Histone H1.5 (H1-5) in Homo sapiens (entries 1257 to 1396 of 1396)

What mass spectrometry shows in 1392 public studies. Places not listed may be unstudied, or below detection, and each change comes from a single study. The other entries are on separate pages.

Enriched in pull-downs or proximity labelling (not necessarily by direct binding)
- BirA*-OPTN pull-down vs BirA* alone — streptavidin pull-downs from human hTERT RPE-1 cells after biotin labelling — 2.4-fold (n=3)
- anti-MPO pull-down after 1 ug/ml MPO for 8 h vs anti-MPO pull-down from untreated cells — anti-MPO immunoprecipitates from nuclei of human umbilical vein endothelial cells (HUVEC) — 2.4-fold (n=3)
- probe BG137 pull-down vs control beads — streptavidin bead pull-downs from lysate of human INA-6 myeloma cells — 13-fold (n=3)
- anti-G9a pull-down vs control IgG pull-down — immunoprecipitates from human induced pluripotent stem cells — 3.2-fold (n=3, technical repeats)
- CEP63 pull-down vs no-antibody control, DMSO-treated — centrosome-bait immunoprecipitates from iPSC-derived human neural stem cells (day 15) — 5.5-fold (n=4)
- anti-DCAF1 pull-down vs IgG pull-down, VPR08 (150)-treated cells — immunoprecipitates from human JJN3 myeloma cells — 2.7-fold (n=3)
- anti-DCAF1 pull-down vs IgG pull-down, VPR08 (300)-treated cells — immunoprecipitates from human JJN3 myeloma cells — 2.3-fold (n=3)
- anti-BAF155 pull-down vs rabbit IgG control — co-immunoprecipitations from nuclear fractions of human LNCaP-AR cells — 21-fold (n=2)
- EVI1 IP vs IgG IP, in 4x PLASS control cells — anti-EVI1 immunoprecipitates from nuclear lysates of human MUTZ3 cells vs IgG control immunoprecipitates from nuclear lysates of human MUTZ3 cells — 4.8-fold (n=3)
- EVI1 IP vs IgG IP, in 4x PLDLS cells — anti-EVI1 immunoprecipitates from nuclear lysates of human MUTZ3 cells vs IgG control immunoprecipitates from nuclear lysates of human MUTZ3 cells — 5.8-fold (n=3)
- HPV16 E6 co-immunoprecipitation vs empty vector control — E6 co-immunoprecipitations from human normal oral keratinocytes — 2-fold (n=4)
- HPV16 E7 IP vs empty-vector IP — E7 co-immunoprecipitates from human normal oral keratinocytes transduced with HPV16 E7 or empty vector — 2.2-fold (n=3)
- vA-202 lncRNA pull-down vs beads-only control — streptavidin bead pull-downs from human ovarian cancer epithelial cell lysate — quantified only in vA-202 RNA (n=3)
- JUN IP in DMSO-treated cells vs JUN IP in JUN-knockout cells — anti-JUN immunoprecipitates from nuclear extracts of human SAOS-2 cells — 8.2-fold (n=4)
- StcE E447D pull-down vs unenriched lysate — StcE E447D mucin pull-downs from human SK-BR-3 breast cancer cell lysate vs human SK-BR-3 breast cancer cell lysate — 110-fold (n=3)
- UVC-irradiated EdU-labelled vs non-irradiated EdU-labelled — anti-EdU/streptavidin pull-downs of repaired chromatin from hTert-immortalised human skin fibroblasts — 4.8-fold (n=3)
- UVC-irradiated EdU-labelled vs UVC-irradiated unlabelled — anti-EdU/streptavidin pull-downs of repaired chromatin from hTert-immortalised human skin fibroblasts — 5-fold (n=3)
- double-stranded ISD vs single-stranded ISD DNA — nucleic acid affinity pull-downs from lysates of human THP-1 cells — 15-fold (n=3)
- CDK11 pull-down vs rabbit IgG, OTS964-treated cells — pull-downs from nuclear and chromatin lysates of human THP-1 cells — 2.1-fold (n=3)
- GFP-TPX2 pull-down vs GFP alone — anti-GFP pull-downs from human U2OS cells — quantified only in GFP-TPX2 (n=3)
- MXP probe pull-down vs negative-control probe MXP-NC — pull-downs from lysates of BRCA1-corrected human UWB1.289 ovarian cancer cells — 6.7-fold (n=2)

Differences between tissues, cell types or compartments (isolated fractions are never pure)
- late vs early endosomes, infected without amphotericin B — Homo sapiens A549 cells — 1.9-fold higher (n=3)
- primary adipocytes vs stromal vascular fraction — Homo sapiens — 11-fold lower (n=7)
- blood outgrowth endothelial cells vs umbilical vein endothelial cells, both untreated — Homo sapiens — 2.2-fold lower (n=3)
- immune-enriched vs tumor-enriched cellular neighborhood — archival FFPE triple-negative breast cancer tissue, laser-microdissected cellular neighborhoods — 2.5-fold higher (n=4)
- nucleus vs cytosol, resting cells — Homo sapiens CD4+ T cells — 18-fold higher (n=3)
- CD8+ T cells vs B cells — Homo sapiens — 2.3-fold lower (n=4)
- isolated cerebral vessels vs bulk cortical tissue — cortical brain tissue of healthy adult humans — 2.4-fold higher (n=4)
- DCX-YFP positive vs negative cells, time point 2 — FACS-sorted cells from human cerebral organoids carrying a DCX-YFP reporter — 6.1-fold lower (n=3)
- cultured fibroblasts vs cultured keratinocytes — Homo sapiens — 3.2-fold lower (n=5)
- supermeres vs extracellular vesicle pellet, 2D culture — conditioned medium of human DiFi colorectal cancer cells — 14-fold lower (n=3)
- exomeres vs extracellular vesicle pellet, 3D culture — conditioned medium of human DiFi colorectal cancer cells — 3.9-fold lower (n=3)
- supermeres vs extracellular vesicle pellet, 3D culture — conditioned medium of human DiFi colorectal cancer cells — quantified only in EV pellet 3D (n=3)
- embryonic stem cells vs foreskin fibroblasts — Homo sapiens — 1.8-fold higher (n=3)
- FOXJ1-positive vs FOXJ1-negative epithelium — laser-microdissected epithelial cells from human fallopian tube lesions and high-grade serous carcinoma — 3.9-fold lower (n=25)
- foreskin fibroblasts vs H9 embryonic stem cells — Homo sapiens — 1.8-fold lower (n=3)
- foreskin fibroblasts vs HS980 embryonic stem cells — Homo sapiens — 1.7-fold lower (n=3)
- nuclear vs cytoplasmic fraction, mock-infected — Homo sapiens foreskin fibroblasts — 360-fold higher (n=3)
- tumor cell regions vs cancer-associated fibroblast regions — Homo sapiens — 3.2-fold lower (n=3)
- HCT116 vs HCT15 cells, both with BSA vehicle — Homo sapiens — 67-fold lower (n=6)
- hepatic stellate cells vs hepatocytes — Homo sapiens — 2.7-fold higher (n=3)
- HepG2 cells vs PH5CH hepatocytes — Homo sapiens — 5.3-fold lower (n=3)
- HT-29 cells vs iPSCs — Homo sapiens — 1.6-fold higher (n=3)
- Huh-7 Lunet hepatoma cells vs HEK293 cells — Homo sapiens — quantified only in Huh-7 Lunet (n=4)
- HUVECs vs iPSCs — Homo sapiens — 7.4-fold lower (n=3)
- hiPS cells vs HEK293 cells, both carrying inducible KRAB-dCas9 — Homo sapiens — 450-fold higher (n=3)
- neurites vs somata, wild-type ZNF804A — Homo sapiens iPSC-derived cortical neurons — 4.9-fold lower (n=5)
- 100,000 g pellet vs 10,000 g pellet — extracellular vesicles from conditioned medium of human Jurkat cells — 28-fold higher (n=3)
- KURAMOCHI vs OVSAHO cells — Homo sapiens — quantified only in KURAMOCHI (n=6)
- KURAMOCHI vs NIHOVCAR3 cells — Homo sapiens — quantified only in KURAMOCHI (n=6)
- KURAMOCHI vs CAOV3 cells — Homo sapiens — 1.6-fold lower (n=6)
- CD44-negative GLAST-negative oligodendrocyte-like cells vs CD44-positive GLAST-positive astrocyte-like cells — sorted cells of the IDH1-mutant astrocytoma-derived line LGG275 after growth factor withdrawal — 2.4-fold higher (n=3)
- liver sinusoidal endothelial cells vs hepatocytes — Homo sapiens — 8.4-fold higher (n=3)
- blood vessels vs alveoli — laser-microdissected formalin-fixed paraffin-embedded lung sections from people with idiopathic pulmonary fibrosis — 3.2-fold lower (n=3)
- MCF-7 vs HEK293 cells — Homo sapiens — 24-fold higher (n=3)
- MDA-MB-231 exosomes vs MCF7 exosomes — Homo sapiens extracellular vesicles — 14-fold lower (n=4)
- MoVes vs small EVs — extracellular vesicles from human MDA-MB-231 breast cancer cells — 5.5-fold lower (n=3)
- monocytes vs CD8+ T cells — Homo sapiens — 3.2-fold higher (n=4)
- nucleus vs whole cell input — human neural stem cells — 2-fold higher (n=4)
- nucleus vs cytosol — human neural stem cells — 3.8-fold higher (n=4)
- hSYN1::dTomato+ neurons vs SOX2::EGFP+ progenitors at day 60 — Homo sapiens — 1.4-fold lower (n=3)
- PC3 vs 22RV1 cells, both vehicle controls in full medium — Homo sapiens — quantified only in 22RV1 control (n=2)
- regulatory T cells vs conventional CD4+ T cells — Homo sapiens — 1.7-fold higher (n=3)
- RKO cells vs iPSCs — Homo sapiens — 1.5-fold lower (n=3)
- SCC-25 cells vs HSC-6 cells — Homo sapiens — 2.3-fold lower (n=3)
- skull vs pelvis — Homo sapiens — 2.6-fold lower (n=15)
- skull vs vertebra — Homo sapiens — 3-fold lower (n=15)
- spinal cord vs cerebral cortex — formalin-fixed paraffin-embedded mid-gestation human fetal brain tissue (14-16 gestational weeks) — 4.4-fold lower (n=6)
- small extracellular vesicles vs cell lysate — human SW480 colorectal cancer cells — 37-fold lower (n=3)
- small membrane-bound remnants vs cell lysate — human SW480 colorectal cancer cells — 6.9-fold higher (n=3)
- small membrane-bound remnants vs cell lysate — human SW620 colorectal cancer cells — 17-fold lower (n=3)
- U-937 cells vs Jurkat cells — Homo sapiens — 2.9-fold lower (n=3, technical repeats)
- whole adipose tissue vs stromal vascular fraction — Homo sapiens — 1.6-fold lower (n=7)
- white matter vs cortex in control brain — laser-microdissected formalin-fixed post-mortem human brain tissue — 5.9-fold higher (n=3)

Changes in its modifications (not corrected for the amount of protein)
- K67 ubiquitylation (GlyGly on lysine) (P16401): atrial fibrillation vs sinus rhythm — left atrial appendage tissue of patients undergoing cardiac valve surgery — 2-fold lower (n=3)
- S105 phosphorylation (P16401): vvDD-IL2 vaccinia virus infection vs mock — human PANC-1 pancreatic carcinoma cells — 1.6-fold lower (n=4)
- S105 phosphorylation (P16401): 4 days vs 0 min of differentiation — human pluripotent stem cells differentiating into cerebral organoids — 2.4-fold higher (n=4)
- S105 phosphorylation (P16401): 8 days vs 0 min of differentiation — human pluripotent stem cells differentiating into cerebral organoids — 2.7-fold higher (n=4)
- S107 phosphorylation (P16401): activation for 6 h vs unstimulated — human Jurkat T cells — 2.4-fold higher (n=3)
- S107 phosphorylation (P16401): activation for 18 h vs unstimulated — human Jurkat T cells — 1.9-fold lower (n=3)
- S107 phosphorylation (P16401): 4 days vs 0 min of differentiation — human pluripotent stem cells differentiating into cerebral organoids — 3.4-fold higher (n=4)
- S107 phosphorylation (P16401): 8 days vs 0 min of differentiation — human pluripotent stem cells differentiating into cerebral organoids — 2.4-fold higher (n=4)
- S116 phosphorylation (P16401): 4 days vs 0 min of differentiation — human pluripotent stem cells differentiating into cerebral organoids — 1.6-fold higher (n=4)
- S116 phosphorylation (P16401): 8 days vs 0 min of differentiation — human pluripotent stem cells differentiating into cerebral organoids — 2.4-fold higher (n=4)
- S173 phosphorylation (P16401): vvDD-IL2 vaccinia virus infection vs mock — human PANC-1 pancreatic carcinoma cells — 2-fold lower (n=4)
- S18 phosphorylation (P16401): osimertinib-resistant AZR4 vs sensitive parental, both treated with 50 nM osimertinib for 1 h — human H1975 lung adenocarcinoma cells — 1.6-fold lower (n=3)
- S18 phosphorylation (P16401): MRTX1257 (24 h) vs DMSO — human NCI-H358 lung cancer cells — 1.8-fold lower (n=4)
- S18 phosphorylation (P16401): activation for 6 h vs unstimulated — human Jurkat T cells — 2.4-fold higher (n=3)
- S18 phosphorylation (P16401): overnight delay vs direct processing, both snap-frozen — mononuclear cells from acute myeloid leukemia patient blood, snap-frozen — 37-fold lower (n=2)
- S18 phosphorylation (P16401): MRTX1257 (24 h) vs DMSO — human MIA PaCa-2 pancreatic cancer cells — 2.3-fold lower (n=4)
- S18 phosphorylation (P16401): z-VAD-FMK added to carfilzomib vs carfilzomib alone — human MM.1S multiple myeloma cells — 1.9-fold lower (n=3)
- S18 phosphorylation (P16401): okadaic acid vs untreated — human retinal pigment epithelial cells — 1.5-fold lower (n=3)
- S18 phosphorylation (P16401): DYRK1B-SFB overexpression (doxycycline, 36 h) vs DYRK1B control line — human RPE1 epithelial cells — 6.1-fold lower (n=2)
- S18 phosphorylation (P16401): DYRK1A(WT)-SFB overexpression vs parental — human RPE-1 retinal pigment epithelial cells — 4-fold lower (n=4)
- S18 phosphorylation (P16401): kinase-dead DYRK1A(K188R)-SFB vs wild-type DYRK1A-SFB overexpression — human RPE-1 retinal pigment epithelial cells — 3.6-fold higher (n=4)
- S18 phosphorylation (P16401): MRTX1257 (24 h) vs DMSO — human SW837 colorectal cancer cells — 2-fold lower (n=4)
- S189 phosphorylation (P16401): activation for 6 h vs unstimulated — human Jurkat T cells — 3-fold higher (n=3)
- S189 phosphorylation (P16401): activation for 18 h vs unstimulated — human Jurkat T cells — 1.7-fold higher (n=3)
- S189 phosphorylation (P16401): USP7 inhibitor (2 h) vs untreated — human retinal pigment epithelial cells — 1.6-fold lower (n=3)
- S189 phosphorylation (P16401): USP7 inhibitor (4 h) vs untreated — human retinal pigment epithelial cells — 1.7-fold lower (n=2)
- S189 phosphorylation (P16401): okadaic acid vs untreated — human retinal pigment epithelial cells — 2.3-fold lower (n=3)
- S2 phosphorylation (P16401): MitoQ vs untreated — human BE(2)-C MYCN-amplified neuroblastoma cells — 8.2-fold higher (n=3)
- S2 phosphorylation (P16401): activation for 6 h vs unstimulated — human Jurkat T cells — 2.2-fold higher (n=3)
- S2 phosphorylation (P16401): overnight delay vs direct processing, both snap-frozen — mononuclear cells from acute myeloid leukemia patient blood, snap-frozen — 4-fold lower (n=2)
- S2 phosphorylation (P16401): ARS-1620 (24 h) vs DMSO — human MIA PaCa-2 pancreatic cancer cells grown in 3D ultra-low adherence culture — 2.3-fold higher (n=3)
- S2 phosphorylation (P16401): z-VAD-FMK added to carfilzomib vs carfilzomib alone — human MM.1S multiple myeloma cells — 1.6-fold lower (n=3)
- S2 phosphorylation (P16401): lapatinib (24 h) vs DMSO — human OE19 oesophageal adenocarcinoma cells — 3.9-fold higher (n=3)
- S2 phosphorylation (P16401): DYRK1B-SFB overexpression (doxycycline, 36 h) vs DYRK1B control line — human RPE1 epithelial cells — 1.3-fold lower (n=2)
- S2 phosphorylation (P16401): insulin (10 nM, 15 min) vs unstimulated — human SH-SY5Y neuroblastoma cells, serum-starved for 4 h — 41-fold higher (n=5)
- S2 phosphorylation (P16401): 4 days vs 0 min of differentiation — human pluripotent stem cells differentiating into cerebral organoids — 1.4-fold higher (n=4)
- S2 phosphorylation (P16401): 8 days vs 0 min of differentiation — human pluripotent stem cells differentiating into cerebral organoids — 1.6-fold higher (n=4)
- S2 phosphorylation (P16401): 10 µM L41 (72 h) vs untreated — human U251 glioblastoma cells — 1.8-fold higher (n=4)
- T11 phosphorylation (P16401): hypoxia and glucose deprivation vs normoxia and glucose-replete — human 5637 bladder cancer cells — 2.8-fold lower (n=3)
- T11 phosphorylation (P16401): CT45 siRNA vs control siRNA, untreated — human 59M ovarian cancer cells — 1.7-fold higher (n=4)
- T11 phosphorylation (P16401): HBSS starvation (1 h) vs fed DMEM — human A549 cells — 1.9-fold lower (n=6)
- T11 phosphorylation (P16401): activation for 6 h vs unstimulated — human Jurkat T cells — 1.8-fold higher (n=3)
- T11 phosphorylation (P16401): z-VAD-FMK added to carfilzomib vs carfilzomib alone — human MM.1S multiple myeloma cells — 2-fold higher (n=3)
- T11 phosphorylation (P16401): okadaic acid vs untreated — human retinal pigment epithelial cells — 1.4-fold lower (n=3)
- T11 phosphorylation (P16401): DYRK1A(WT)-SFB overexpression vs parental — human RPE-1 retinal pigment epithelial cells — 1.3-fold higher (n=4)
- T11 phosphorylation (P16401): kinase-dead DYRK1A(K188R)-SFB vs wild-type DYRK1A-SFB overexpression — human RPE-1 retinal pigment epithelial cells — 2.4-fold lower (n=4)
- T11 phosphorylation (P16401): LB-100 (4 µM, 12 h) vs untreated — human SW-480 colorectal adenocarcinoma cells — 2.6-fold higher (n=4)
- T138 phosphorylation (P16401): activation for 18 h vs unstimulated — human Jurkat T cells — 2.9-fold higher (n=3)
- T138 phosphorylation (P16401): vvDD-IL2 vaccinia virus infection vs mock — human PANC-1 pancreatic carcinoma cells — 2.9-fold lower (n=4)
- T138 phosphorylation (P16401): copanlisib (24 h) vs vehicle control (24 h) — human pancreatic ductal adenocarcinoma cells — 4.6-fold lower (n=3)
- T138 phosphorylation (P16401): copanlisib plus subasumstat (24 h) vs vehicle control (24 h) — human pancreatic ductal adenocarcinoma cells — 6.1-fold lower (n=3)
- T138 phosphorylation (P16401): USP7 inhibitor (2 h) vs untreated — human retinal pigment epithelial cells — 1.4-fold lower (n=3)
- T138 phosphorylation (P16401): okadaic acid vs untreated — human retinal pigment epithelial cells — 2.1-fold lower (n=3)
- T138 phosphorylation (P16401): DYRK1A(WT)-SFB overexpression vs parental — human RPE-1 retinal pigment epithelial cells — 9.5-fold lower (n=4)
- T138 phosphorylation (P16401): kinase-dead DYRK1A(K188R)-SFB vs wild-type DYRK1A-SFB overexpression — human RPE-1 retinal pigment epithelial cells — 9.6-fold higher (n=4)
- T155 phosphorylation (P16401): activation for 15 min vs unstimulated — human Jurkat T cells — 2-fold lower (n=3)
- T155 phosphorylation (P16401): activation for 6 h vs unstimulated — human Jurkat T cells — 2-fold higher (n=3)
- T4 phosphorylation (P16401): prostaglandin E2 vs untreated — human primary CD8+ T cells — 25-fold lower (n=5)
- T4 phosphorylation (P16401): DYRK1A(WT)-SFB overexpression vs parental — human RPE-1 retinal pigment epithelial cells — 1.5-fold lower (n=4)
- T4 phosphorylation (P16401): 4 days vs 0 min of differentiation — human pluripotent stem cells differentiating into cerebral organoids — 1.3-fold higher (n=4)
- T4 phosphorylation (P16401): 8 days vs 0 min of differentiation — human pluripotent stem cells differentiating into cerebral organoids — 1.5-fold higher (n=4)
- T4 phosphorylation (P16401): TNF (3 h) vs DMSO vehicle — human U937 cells (control clones) — quantified only in TNF 3 h (n=7)
- T9 phosphorylation (P16401): 10% serum (10 min) vs untreated — human BT-474 cells — 17-fold lower (n=4)
- T9 phosphorylation (P16401): USP7 inhibitor (2 h) vs untreated — human retinal pigment epithelial cells — 1.5-fold lower (n=3)
- T9 phosphorylation (P16401): USP7 inhibitor (4 h) vs untreated — human retinal pigment epithelial cells — 1.4-fold lower (n=2)
- T9 phosphorylation (P16401): okadaic acid vs untreated — human retinal pigment epithelial cells — 1.6-fold lower (n=3)